## Cricetulus griseus Exportin-2 (Cse1l) [G3HES3]

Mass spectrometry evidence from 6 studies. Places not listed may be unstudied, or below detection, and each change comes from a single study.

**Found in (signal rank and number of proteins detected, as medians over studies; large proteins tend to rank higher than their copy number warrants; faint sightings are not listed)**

• CHO-K1GS cells | #86 of 4700 (1 study)
• CHO-K1 cells | #120 of 3000 (5 studies, 30 to 280)
• CHO cells | #98 of 1100 (1 study)

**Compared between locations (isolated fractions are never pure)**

• Cricetulus griseus CHO-K1 cells | small extracellular vesicles vs soluble host cell protein, late death phase | quantified only in EV late death (n=2)